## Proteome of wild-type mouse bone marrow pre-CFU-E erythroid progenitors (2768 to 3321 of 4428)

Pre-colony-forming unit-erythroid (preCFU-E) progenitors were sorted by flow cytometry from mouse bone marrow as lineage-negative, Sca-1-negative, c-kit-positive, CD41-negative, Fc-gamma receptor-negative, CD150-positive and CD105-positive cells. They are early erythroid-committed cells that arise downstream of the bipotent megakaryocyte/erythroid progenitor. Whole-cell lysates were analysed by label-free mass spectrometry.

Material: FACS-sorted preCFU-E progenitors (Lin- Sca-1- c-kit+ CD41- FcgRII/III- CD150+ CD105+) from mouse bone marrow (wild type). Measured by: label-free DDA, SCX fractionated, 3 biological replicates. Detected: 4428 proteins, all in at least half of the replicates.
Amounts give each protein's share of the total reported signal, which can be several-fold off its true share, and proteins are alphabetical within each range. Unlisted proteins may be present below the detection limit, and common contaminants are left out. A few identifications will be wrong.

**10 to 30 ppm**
Gene	Protein name
A430005L14Rik	UPF0688 protein C1orf174 homolog
Aak1	AP2-associated protein kinase 1
Aamdc	Mth938 domain-containing protein
Abcb7	Iron-sulfur clusters transporter ABCB7, mitochondrial
Abcf3	ATP-binding cassette sub-family F member 3
Abhd11	sn-1-specific diacylglycerol lipase ABHD11
Abitram	Protein Abitram
Abt1	Activator of basal transcription 1
Acsl3	Fatty acid CoA ligase Acsl3
Actr10	Actin-related protein 10
Actr5	Actin-related protein 5
Add2	Beta-adducin
Aen	Apoptosis-enhancing nuclease
Akt1	RAC-alpha serine/threonine-protein kinase
Aldh1l1	Cytosolic 10-formyltetrahydrofolate dehydrogenase
Aldh3a2	Aldehyde dehydrogenase family 3 member A2
Alg2	Alpha-1,3/1,6-mannosyltransferase ALG2
Alkbh5	RNA demethylase ALKBH5
Ank1	Ankyrin-1
Ankrd28	Serine/threonine-protein phosphatase 6 regulatory ankyrin repeat subunit A
Ankrd44	Serine/threonine-protein phosphatase 6 regulatory ankyrin repeat subunit B
Anks1a	Ankyrin repeat and SAM domain-containing protein 1A
Ankzf1	tRNA endonuclease ANKZF1
Ap1s1	AP-1 complex subunit sigma-1A
Ap3m1	AP-3 complex subunit mu-1
Ap3s1	AP-3 complex subunit sigma-1
Aplf	Aprataxin and PNK-like factor
Arfgap1	ADP-ribosylation factor GTPase-activating protein 1
Arfip1	Arfaptin-1
Arhgap25	Rho GTPase-activating protein 25
Arid4a	AT-rich interactive domain-containing protein 4A
Arl8a	ADP-ribosylation factor-like protein 8A
Armc1	Armadillo repeat-containing protein 1
Armc8	Armadillo repeat-containing protein 8
Arpc5l	Actin-related protein 2/3 complex subunit 5-like protein
Arpp19	cAMP-regulated phosphoprotein 19
Ate1	Arginyl-tRNA--protein transferase 1
Atl2	Atlastin-2
Atm	Serine-protein kinase ATM
Atp6v0d1	V-type proton ATPase subunit d 1
Atp6v1d	V-type proton ATPase subunit D
Atp6v1f	V-type proton ATPase subunit F
Atxn2	Ataxin-2
Babam1	BRISC and BRCA1-A complex member 1
Basp1	Brain acid soluble protein 1
Bcas3	BCAS3 microtubule associated cell migration factor
Bckdhb	2-oxoisovalerate dehydrogenase subunit beta, mitochondrial
Bcl7c	B-cell CLL/lymphoma 7 protein family member C
Birc5	Baculoviral IAP repeat-containing protein 5
Bles03	UPF0696 protein C11orf68 homolog
Bpnt1	3'(2'),5'-bisphosphate nucleotidase 1
Brap	BRCA1-associated protein
Brat1	Integrator complex assembly factor BRAT1
Brd2	Bromodomain-containing protein 2
Brd7	Bromodomain-containing protein 7
Brk1	Protein BRICK1
Brox	BRO1 domain-containing protein BROX
Camk2g	Calcium/calmodulin-dependent protein kinase type II subunit gamma
Carnmt1	Carnosine N-methyltransferase
Casp2	Caspase-2
Cbl	E3 ubiquitin-protein ligase CBL
Ccdc137	Coiled-coil domain-containing protein 137
Ccdc93	Coiled-coil domain-containing protein 93
Ccm2	Cerebral cavernous malformations protein 2 homolog
Ccnt1	Cyclin-T1
Ccs	Copper chaperone for superoxide dismutase
Cd2bp2	CD2 antigen cytoplasmic tail-binding protein 2
Cdc26	Anaphase-promoting complex subunit CDC26
Cdc27	Cell division cycle protein 27 homolog
Cdca7	Cell division cycle-associated protein 7
Cdca8	Borealin
Cdk2ap1	Cyclin-dependent kinase 2-associated protein 1
Cdk5	Cyclin-dependent kinase 5
Cdk7	Cyclin-dependent kinase 7
Cdkn2aipnl	CDKN2AIP N-terminal-like protein
Cdyl	Chromodomain Y-like protein
Chchd6	MICOS complex subunit Mic25
Chmp3	Charged multivesicular body protein 3
Chrac1	Chromatin accessibility complex protein 1
Chtf18	Chromosome transmission fidelity protein 18 homolog
Ciao1	Probable cytosolic iron-sulfur protein assembly protein CIAO1
Ciao2b	Cytosolic iron-sulfur assembly component 2B
Clp1	Polyribonucleotide 5'-hydroxyl-kinase Clp1
Cltb	Clathrin light chain B
Cmc1	COX assembly mitochondrial protein homolog
Cnot11	CCR4-NOT transcription complex subunit 11
Cnot2	CCR4-NOT transcription complex subunit 2
Cog5	Conserved oligomeric Golgi complex subunit 5
Coil	Coilin
Col6a3	Collagen, type VI, alpha 3
Commd6	COMM domain-containing protein 6
Commd9	COMM domain-containing protein 9
Cops7b	COP9 signalosome complex subunit 7b
Coq3	Ubiquinone biosynthesis O-methyltransferase, mitochondrial
Cpne3	Copine-3
Cpped1	Serine/threonine-protein phosphatase CPPED1
Cpq	Carboxypeptidase Q
Creld2	Protein disulfide isomerase Creld2
Crip2	Cysteine-rich protein 2
Csnk1d	Casein kinase I isoform delta
Ctage5	cTAGE family member 5
Ctsc	Dipeptidyl peptidase 1
Custos	Protein CUSTOS
Cuta	Protein CutA
Cwc22	Pre-mRNA-splicing factor CWC22 homolog
Cycs	Cytochrome c, somatic
Cyp20a1	Cytochrome P450 20A1
Czib	CXXC motif containing zinc binding protein
Dach1	Dachshund homolog 1
Dbr1	Lariat debranching enzyme
Dbt	Lipoamide acyltransferase component of branched-chain alpha-keto acid dehydrogenase complex, mitochondrial
Ddx31	ATP-dependent DNA helicase DDX31
Ddx55	ATP-dependent RNA helicase DDX55
Dennd4c	DENN domain-containing protein 4C
Dhrs1	Dehydrogenase/reductase SDR family member 1
Dlg1	Disks large homolog 1
Dnajb6	DnaJ homolog subfamily B member 6
Dnajc10	DnaJ homolog subfamily C member 10
Dnajc13	DnaJ heat shock protein family (Hsp40) member C13
Dnajc24	DnaJ homolog subfamily C member 24
Dnajc5	DnaJ homolog subfamily C member 5
Dohh	Deoxyhypusine hydroxylase
Dpp9	Dipeptidyl peptidase 9
E2f4	Transcription factor E2F4
Efl1	Elongation factor-like GTPase 1
Eif4e2	Eukaryotic translation initiation factor 4E type 2
Eif4g3	Eukaryotic translation initiation factor 4 gamma 3
Elf2	ETS-related transcription factor Elf-2
Eloa	Elongin-A
Elp4	Elongator complex protein 4
Enoph1	Enolase-phosphatase E1
Ep300	Histone acetyltransferase p300
Eral1	GTPase Era, mitochondrial
Ercc4	DNA repair endonuclease XPF
Eri3	ERI1 exoribonuclease 3
Ermap	Erythroid membrane-associated protein
Ero1a	ERO1-like protein alpha
Exoc3	Exocyst complex component 3
Exosc4	Exosome complex component RRP41
Fadd	FAS-associated death domain protein
Faf1	FAS-associated factor 1
Fahd1	Oxaloacetate tautomerase FAHD1, mitochondrial
Fam120c	Constitutive coactivator of PPAR-gamma-like protein 2
Fgfr1op2	FGFR1 oncogene partner 2 homolog
Flot1	Flotillin-1
Fn1	Fibronectin
Foxo3	Forkhead box protein O3
Foxp1	Forkhead box protein P1
Fxr2	RNA-binding protein FXR2
Fyttd1	UAP56-interacting factor
Gaa	Lysosomal alpha-glucosidase
Gabarapl2	Gamma-aminobutyric acid receptor-associated protein-like 2
Gbp2	Guanylate-binding protein 2
Gclc	Glutamate--cysteine ligase catalytic subunit
Gemin2	Gem-associated protein 2
Gemin4	Gem (Nuclear organelle) associated protein 4
Gemin6	Gem-associated protein 6
Get4	Golgi to ER traffic protein 4 homolog
Gga1	ADP-ribosylation factor-binding protein GGA1
Gins4	DNA replication complex GINS protein SLD5
Git1	ARF GTPase-activating protein GIT1
Glipr2	Golgi-associated plant pathogenesis-related protein 1
Glul	Glutamine synthetase
Gm6710	Predicted gene 14391
Gmeb1	Glucocorticoid modulatory element-binding protein 1
Gmppa	Mannose-1-phosphate guanylyltransferase regulatory subunit alpha
Gna13	Guanine nucleotide-binding protein subunit alpha-13
Gng5	Guanine nucleotide-binding protein G(I)/G(S)/G(O) subunit gamma-5
Golgb1	Golgin B1
Gpalpp1	GPALPP motifs-containing protein 1
Gpkow	G-patch domain and KOW motifs-containing protein
Grk6	G protein-coupled receptor kinase 6
Grsf1	G-rich sequence factor 1
Gsk3a	Glycogen synthase kinase-3 alpha
Gtf2h2	General transcription factor IIH subunit 2
Gtf3c3	General transcription factor IIIC, polypeptide 3
Gvin1	Interferon-induced very large GTPase 1
Hagh	Hydroxyacylglutathione hydrolase, mitochondrial
Hdac7	Histone deacetylase 7
Hectd4	HECT domain E3 ubiquitin protein ligase 4
Helb	DNA helicase B
Hexim1	Protein HEXIM1
Hjurp	Holliday junction recognition protein
Hk2	Hexokinase-2
Hmg20a	High mobility group protein 20A
Hmga1	High mobility group protein HMG-I/HMG-Y
Hsdl1	Inactive hydroxysteroid dehydrogenase-like protein 1
Hspa2	Heat shock-related 70 kDa protein 2
Hycc1	Hyccin
Hypk	Huntingtin-interacting protein K
Iba57	Iron-sulfur cluster assembly factor IBA57, mitochondrial
Ifrd2	Interferon-related developmental regulator 2
Igf1r	Insulin-like growth factor 1 receptor
Igfbp2	Insulin-like growth factor-binding protein 2
Igtp	Immunity-related GTPase family M protein 3
Impdh1	Inosine-5'-monophosphate dehydrogenase 1
Inpp1	Inositol polyphosphate 1-phosphatase
Ints10	Integrator complex subunit 10
IntS13	Integrator complex subunit 13
Ints14	Integrator complex subunit 14
Ints6	Integrator complex subunit 6
Ints8	Integrator complex subunit 8
Ipo11	Importin-11
Iqsec1	IQ motif and SEC7 domain-containing protein 1
Isca1	Iron-sulfur cluster assembly 1 homolog, mitochondrial
Isca2	Iron-sulfur cluster assembly 2 homolog, mitochondrial
Isg20	Interferon-stimulated gene 20 kDa protein
Katna1	Katanin p60 ATPase-containing subunit A1
Kdm3a	Lysine-specific demethylase 3A
Kdsr	3-ketodihydrosphingosine reductase
Keap1	Kelch-like ECH-associated protein 1
Kif2c	Kinesin-like protein KIF2C
Kin	DNA/RNA-binding protein KIN17
Klhdc4	Kelch domain-containing protein 4
Kmt2a	Histone-lysine N-methyltransferase 2A
Kmt2d	Histone-lysine N-methyltransferase 2D
Lactb	Serine beta-lactamase-like protein LACTB, mitochondrial
Lactb2	Endoribonuclease LACTB2
Lancl1	Glutathione S-transferase LANCL1
Lcmt1	Leucine carboxyl methyltransferase 1
Lcp2	Lymphocyte cytosolic protein 2
Ldhb	L-lactate dehydrogenase B chain
Leng8	Leukocyte receptor cluster member 8 homolog
Lias	Lipoyl synthase, mitochondrial
Lmo2	Rhombotin-2
Lnpep	Leucyl-cystinyl aminopeptidase
Lonp2	Lon protease homolog 2, peroxisomal
Lrch3	DISP complex protein LRCH3
Lrrc8c	Volume-regulated anion channel subunit LRRC8C
Lsm12	Protein LSM12
Lsm14b	Protein LSM14 homolog B
Ltn1	E3 ubiquitin-protein ligase listerin
Ltv1	Protein LTV1 homolog
Lztfl1	Leucine zipper transcription factor-like protein 1
Maea	E3 ubiquitin-protein transferase MAEA
Man2b1	Lysosomal alpha-mannosidase
Manba	Beta-mannosidase
Map2k1	Dual specificity mitogen-activated protein kinase kinase 1
Map2k2	Dual specificity mitogen-activated protein kinase kinase 2
Map3k20	Mitogen-activated protein kinase kinase kinase 20
Map7	Ensconsin
Mapkapk2	MAP kinase-activated protein kinase 2
Mark2	Serine/threonine-protein kinase MARK2
Max	Protein max
Maz	Myc-associated zinc finger protein
Mbd1	Methyl-CpG-binding domain protein 1
Mcat	Malonyl-CoA-acyl carrier protein transacylase, mitochondrial
Mcm3ap	Germinal-center associated nuclear protein
Mcrip1	Mapk-regulated corepressor-interacting protein 1
Med13	Mediator of RNA polymerase II transcription subunit 13
Med15	Mediator of RNA polymerase II transcription subunit 15
Med17	Mediator of RNA polymerase II transcription subunit 17
Med29	Mediator of RNA polymerase II transcription subunit 29
Med30	Mediator of RNA polymerase II transcription subunit 30
Methig1	Methyltransferase hypoxia inducible domain containing 1
Mff	Mitochondrial fission factor
Mfn1	Mitofusin-1
Mgmt	Methylated-DNA--protein-cysteine methyltransferase
Micos10	MICOS complex subunit Mic10
Mier1	Mesoderm induction early response protein 1
Minpp1	Multiple inositol polyphosphate phosphatase 1
Mios	GATOR2 complex protein MIOS
Mlst8	Target of rapamycin complex subunit LST8
Mpi	Mannose-6-phosphate isomerase
Mrpl16	Large ribosomal subunit protein uL16m
Mrpl20	Large ribosomal subunit protein bL20m
Mrpl21	Large ribosomal subunit protein bL21m
Mrpl22	Large ribosomal subunit protein uL22m
Mrpl24	Large ribosomal subunit protein uL24m
Mrpl28	Large ribosomal subunit protein bL28m
Mrpl47	Large ribosomal subunit protein uL29m
Mrpl50	Large ribosomal subunit protein mL50
Mrpl9	Large ribosomal subunit protein bL9m
Mrps18b	Small ribosomal subunit protein mS40
Mrps2	Small ribosomal subunit protein uS2m
Mrps21	Small ribosomal subunit protein bS21m
Mrps34	Small ribosomal subunit protein mS34
Mrps6	Small ribosomal subunit protein bS6m
Msh3	DNA mismatch repair protein Msh3
Mtf2	Metal-response element-binding transcription factor 2
Mtmr3	Phosphatidylinositol-3,5-bisphosphate 3-phosphatase MTMR3
Mtor	Serine/threonine-protein kinase mTOR
Muc13	Mucin-13
Mycbp2	E3 ubiquitin-protein ligase MYCBP2
Myef2	Myelin expression factor 2
Myh2	Myosin-2
Naa30	N-alpha-acetyltransferase 30
Nacc1	Nucleus accumbens-associated protein 1
Nanp	N-acylneuraminate-9-phosphatase
Nbn	Nibrin
Ncapd3	Condensin-2 complex subunit D3
Ncbp2	Nuclear cap-binding protein subunit 2
Nck1	SH2/SH3 adapter protein Nck1
Nckap1l	Nck-associated protein 1-like
Ncoa2	Nuclear receptor coactivator 2
Ncor2	Nuclear receptor corepressor 2
Ncstn	Nicastrin
Ndufv3	NADH:ubiquinone oxidoreductase core subunit V3
Nelfe	Negative elongation factor E
Nfia	Nuclear factor 1 A-type
Nfix	Nuclear factor 1 X-type
Nfrkb	Nuclear factor related to kappa-B-binding protein
Nfx1	Transcriptional repressor NF-X1
Nkrf	NF-kappa-B-repressing factor
Nme4	Nucleoside diphosphate kinase, mitochondrial
Nmi	N-myc-interactor
Noa1	Nitric oxide-associated protein 1
Nqo2	Ribosyldihydronicotinamide dehydrogenase [quinone]
Nrbp1	Nuclear receptor-binding protein
Nsmce3	Non-structural maintenance of chromosomes element 3 homolog
Ntmt1	N-terminal Xaa-Pro-Lys N-methyltransferase 1
Ntpcr	Cancer-related nucleoside-triphosphatase homolog
Nubp1	Cytosolic Fe-S cluster assembly factor NUBP1
Nudt16l1	Tudor-interacting repair regulator protein
Nudt2	Bis(5'-nucleosyl)-tetraphosphatase [asymmetrical]
Nudt9	ADP-ribose pyrophosphatase, mitochondrial
Oas1a	2'-5'-oligoadenylate synthase 1A
Orc1	Origin recognition complex subunit 1
Orc2	Origin recognition complex subunit 2
Orc3	Origin recognition complex subunit 3
Orc4	Origin recognition complex subunit 4
Osbpl1a	Oxysterol-binding protein-related protein 1
Ostc	Oligosaccharyltransferase complex subunit OSTC
Otud6b	Deubiquitinase OTUD6B
Oxr1	Oxidation resistance protein 1
Pafah2	Platelet-activating factor acetylhydrolase 2, cytoplasmic
Paip1	Polyadenylate-binding protein-interacting protein 1
Palm	Paralemmin-1
Pals2	Protein PALS2
Pam16	Mitochondrial import inner membrane translocase subunit TIM16
Pan3	PAN2-PAN3 deadenylation complex subunit Pan3
Paox	Peroxisomal N(1)-acetyl-spermine/spermidine oxidase
Papss1	Bifunctional 3'-phosphoadenosine 5'-phosphosulfate synthase 1
Parg	Poly(ADP-ribose) glycohydrolase
Parp2	Poly [ADP-ribose] polymerase 2
Pcf11	Pre-mRNA cleavage complex 2 protein Pcf11
Pcif1	mRNA (2'-O-methyladenosine-N(6)-)-methyltransferase
Pcyox1	Prenylcysteine oxidase 1
Pde4d	3',5'-cyclic-AMP phosphodiesterase 4D
Pecr	Peroxisomal trans-2-enoyl-CoA reductase
Pelo	Protein pelota homolog
Pex19	Peroxisomal biogenesis factor 19
Pex5	Peroxisomal targeting signal 1 receptor
Pfdn4	Prefoldin subunit 4
Pfkm	ATP-dependent 6-phosphofructokinase, muscle type
Phf14	PHD finger protein 14
Phf2	Lysine-specific demethylase PHF2
Pias1	E3 SUMO-protein ligase PIAS1
Pigk	GPI-anchor transamidase
Pigs	GPI-anchor transamidase component PIGS
Pik3c3	Phosphatidylinositol 3-kinase catalytic subunit type 3
Pik3cd	Phosphatidylinositol 4,5-bisphosphate 3-kinase catalytic subunit delta isoform
Pip4k2a	Phosphatidylinositol 5-phosphate 4-kinase type-2 alpha
Pitpnc1	Cytoplasmic phosphatidylinositol transfer protein 1
Pla2g4a	Cytosolic phospholipase A2
Plcb2	1-phosphatidylinositol 4,5-bisphosphate phosphodiesterase beta-2
Plekhf2	Pleckstrin homology domain-containing family F member 2
Plekho2	Pleckstrin homology domain-containing family O member 2
Plin3	Perilipin-3
Plk1	Serine/threonine-protein kinase PLK1
Polr2g	DNA-directed RNA polymerase II subunit RPB7
Polr2j	DNA-directed RNA polymerase II subunit RPB11
Polr3a	DNA-directed RNA polymerase
Pom121	Nuclear envelope pore membrane protein POM 121
Pon2	Serum paraoxonase/arylesterase 2
Pon3	Serum paraoxonase/lactonase 3
Pou2f1	POU domain, class 2, transcription factor 1
Ppip5k2	Inositol hexakisphosphate and diphosphoinositol-pentakisphosphate kinase 2
Ppm1a	Protein phosphatase 1A
Ppp1r10	Serine/threonine-protein phosphatase 1 regulatory subunit 10
Ppp2r5e	Serine/threonine-protein phosphatase 2A 56 kDa regulatory subunit epsilon isoform
Ppp3cb	Serine/threonine-protein phosphatase 2B catalytic subunit beta isoform
Ppp4r1	Serine/threonine-protein phosphatase 4 regulatory subunit 1
Prcc	Papillary Renal Cell carcinoma (Translocation-associated)
Preb	Guanine nucleotide-exchange factor SEC12
Prkar2a	cAMP-dependent protein kinase type II-alpha regulatory subunit
Prkdc	DNA-dependent protein kinase catalytic subunit
Prmt7	Protein arginine N-methyltransferase 7
Prpf18	Pre-mRNA-splicing factor 18
Psmd10	26S proteasome non-ATPase regulatory subunit 10
Psmg4	Proteasome assembly chaperone 4
Psph	Phosphoserine phosphatase
Ptms	Parathymosin
Ptp4a2/Ptp4a1	Protein tyrosine phosphatase type IVA 2
Ptpn18	Protein tyrosine phosphatase, non-receptor type 18
Ptpn2	Tyrosine-protein phosphatase non-receptor type 2
Ptpn23	Tyrosine-protein phosphatase non-receptor type 23
Pwwp3a	PWWP domain-containing DNA repair factor 3A
Q6PIU9	Uncharacterized protein FLJ45252 homolog
Q8VE95	UPF0598 protein C8orf82 homolog
Q9CRC3	UPF0235 protein C15orf40 homolog
Qtrt2	Queuine tRNA-ribosyltransferase accessory subunit 2
Rab11fip1	Rab11 family-interacting protein 1
Rad18	E3 ubiquitin-protein ligase RAD18
Rangrf	Ran guanine nucleotide release factor
Rars2	Probable arginine--tRNA ligase, mitochondrial
Rasal3	RAS protein activator like-3
Rbm34	RNA-binding protein 34
Rbm4	RNA-binding protein 4
Rcn1	Reticulocalbin-1
Recql	ATP-dependent DNA helicase Q1
Reep4	Receptor expression-enhancing protein 4
Rela	Transcription factor p65
Reps1	RalBP1-associated Eps domain-containing protein 1
Rhot1	Mitochondrial Rho GTPase 1
Rhot2	Mitochondrial Rho GTPase 2
Ric8a	Chaperone Ric-8A
Riox1	Ribosomal oxygenase 1
Rnaseh2c	Ribonuclease H2 subunit C
Rnf126	E3 ubiquitin-protein ligase RNF126
Rnf7	RING-box protein 2
Rngtt	mRNA-capping enzyme
Romo1	Reactive oxygen species modulator 1
Rpain	RPA-interacting protein
Rpp38	Ribonuclease P protein subunit p38
Rprd1a	Regulation of nuclear pre-mRNA domain-containing protein 1A
Rps6kb2	Ribosomal protein S6 kinase beta-2
Rrp15	RRP15-like protein
Rsbn1l	Round spermatid basic protein 1-like
S100a9	Protein S100-A9
Sars2	Serine--tRNA ligase, mitochondrial
Scfd2	Sec1 family domain-containing protein 2
Scly	Selenocysteine lyase
Scrn2	Secernin-2
Scyl1	N-terminal kinase-like protein
Sde2	Splicing regulator SDE2
Sec24b	SEC24 homolog B, COPII coat complex component
Sec63	Translocation protein SEC63 homolog
Sel1l	Protein sel-1 homolog 1
Senp3	Sentrin-specific protease 3
Senp7	Sentrin-specific protease 7
Setd1a	Histone-lysine N-methyltransferase SETD1A
Setx	Probable helicase senataxin
Shank3	SH3 and multiple ankyrin repeat domains protein 3
Sipa1l1	Signal-induced proliferation-associated 1-like protein 1
Sirt2	NAD-dependent protein deacetylase sirtuin-2
Slc25a12	Electrogenic aspartate/glutamate antiporter SLC25A12, mitochondrial
Slmap	Sarcolemmal membrane-associated protein
Smarca2	SWI/SNF-related matrix-associated actin-dependent regulator of chromatin subfamily A member 2
Smarcad1	SWI/SNF-related matrix-associated actin-dependent regulator of chromatin subfamily A containing DEAD/H box 1
Smc6	Structural maintenance of chromosomes protein 6
Smn1	Survival motor neuron protein
Smpdl3a	Cyclic GMP-AMP phosphodiesterase SMPDL3A
Smyd3	Histone-lysine N-methyltransferase SMYD3
Smyd5	Protein-lysine N-trimethyltransferase SMYD5
Spart	Spartin
Spen	Msx2-interacting protein
Spin1	Spindlin-1
Spn	Leukosialin
Sra1	Steroid receptor RNA activator 1
Srcap	Snf2-related CREBBP activator protein
Srfbp1	Serum response factor-binding protein 1
Stag1	Cohesin subunit SA-1
Stau1	Double-stranded RNA-binding protein Staufen homolog 1
Stim1	Stromal interaction molecule 1
Strn3	Striatin-3
Strn4	Striatin-4
Stt3b	Dolichyl-diphosphooligosaccharide--protein glycosyltransferase subunit STT3B
Stx12	Syntaxin-12
Stx7	Syntaxin-7
Stxbp5	Syntaxin-binding protein 5
Sugp1	SURP and G-patch domain-containing protein 1
Sun1	SUN domain-containing protein 1
Svil	Supervillin
Synj2bp	Synaptojanin-2-binding protein
Tacc3	Transforming acidic coiled-coil-containing protein 3
Taf4	TATA-box binding protein associated factor 4
Tamm41	Phosphatidate cytidylyltransferase, mitochondrial
Tango6	Transport and Golgi organization protein 6 homolog
Tarbp1	tRNA (guanosine(18)-2'-O)-methyltransferase TARBP1
Tars3	Threonine--tRNA ligase 2, cytoplasmic
Tbc1d13	TBC1 domain family member 13
Tbl2	Transducin beta-like protein 2
Tbrg1	Transforming growth factor beta regulator 1
Tbrg4	FAST kinase domain-containing protein 4
Tcf12	Transcription factor 12
Tdp1	Tyrosyl-DNA phosphodiesterase 1
Tdp2	Tyrosyl-DNA phosphodiesterase 2
Tfap4	Activator protein 4
Tgm2	Protein-glutamine gamma-glutamyltransferase 2
Tgs1	Trimethylguanosine synthase
Tia1	Cytotoxic granule-associated RNA binding protein 1
Timm10b	Mitochondrial import inner membrane translocase subunit Tim10 B
Timm17b	Mitochondrial import inner membrane translocase subunit Tim17-B
Tipin	TIMELESS-interacting protein
Tle3	Transducin-like enhancer protein 3
Tma7	Translation machinery-associated protein 7
Tmed7	Transmembrane emp24 domain-containing protein 7
Tmed9	Transmembrane emp24 domain-containing protein 9
Tmem263	Transmembrane protein 263
Tmx2	Thioredoxin-related transmembrane protein 2
Tmx3	Protein disulfide-isomerase TMX3
Tnfaip8l2	Tumor necrosis factor alpha-induced protein 8-like protein 2
Tnpo3	Transportin-3
Tnrc6b	Trinucleotide repeat-containing gene 6B protein
Tns1	Tensin-1
Tollip	Toll-interacting protein
Tom1	Target of Myb1 membrane trafficking protein
Tor1b	Torsin-1B
Tox4	TOX high mobility group box family member 4
Trim24	Transcription intermediary factor 1-alpha
Trim56	E3 ubiquitin-protein ligase TRIM56
Trnau1ap	tRNA selenocysteine 1-associated protein 1
Ttc33	Tetratricopeptide repeat protein 33
Ttc5	Tetratricopeptide repeat protein 5
Ttf2	Transcription termination factor 2
Tuba8	Tubulin alpha-8 chain
Tubg1/Tubg2	Tubulin gamma-1 chain
Tubgcp2	Gamma-tubulin complex component 2
Txlng	Gamma-taxilin
Tyw1	S-adenosyl-L-methionine-dependent tRNA 4-demethylwyosine synthase TYW1
Uba5	Ubiquitin-like modifier-activating enzyme 5
Ube2z	Ubiquitin-conjugating enzyme E2 Z
Ubl7	Ubiquitin-like protein 7
Ublcp1	Ubiquitin-like domain-containing CTD phosphatase 1
Ubxn4	UBX domain-containing protein 4
Unc45a	Protein unc-45 homolog A
Unk	RING finger protein unkempt homolog
Upf3b	UPF3 regulator of nonsense transcripts homolog B (yeast)
Uri1	Unconventional prefoldin RPB5 interactor
Uros	Uroporphyrinogen-III synthase
Usp25	Ubiquitin carboxyl-terminal hydrolase 25
Usp36	Ubiquitin carboxyl-terminal hydrolase 36
Vamp3	Vesicle-associated membrane protein 3
Vps13c	Intermembrane lipid transfer protein VPS13C
Vps16	Vacuolar protein sorting-associated protein 16 homolog
Vps33a	Vacuolar protein sorting-associated protein 33A
Vps37b	Vacuolar protein sorting-associated protein 37B
Vrk2	Serine/threonine-protein kinase VRK2
Was	Actin nucleation-promoting factor WAS
Wasf2	Actin-binding protein WASF2
Wbp2	WW domain-binding protein 2
Wdr11	WD repeat-containing protein 11
Wdr26	WD repeat-containing protein 26
Wdr73	Integrator complex assembly factor WDR73
Wdr76	WD repeat-containing protein 76
Wipf1	WAS/WASL-interacting protein family member 1
Wipi2	WD repeat domain phosphoinositide-interacting protein 2
Wnk1	Serine/threonine-protein kinase WNK1
Xpo7	Exportin-7
Yju2	Splicing factor YJU2
Ythdc1	YTH domain-containing protein 1
Zbtb14	Zinc finger and BTB domain-containing protein 14
Zeb2	Zinc finger E-box-binding homeobox 2
Zfand6	AN1-type zinc finger protein 6
Zgpat	Zinc finger CCCH-type with G patch domain-containing protein
Zmiz1	Zinc finger MIZ domain-containing protein 1
Zmpste24	CAAX prenyl protease 1 homolog
Zmym4	Zinc finger MYM-type protein 4
Znf106	Zinc finger protein 106
Znf148	Zinc finger protein 148
Znf280d	Zinc finger protein 280D
Znf385a	Zinc finger protein 385A
Znf592	Zinc finger protein 592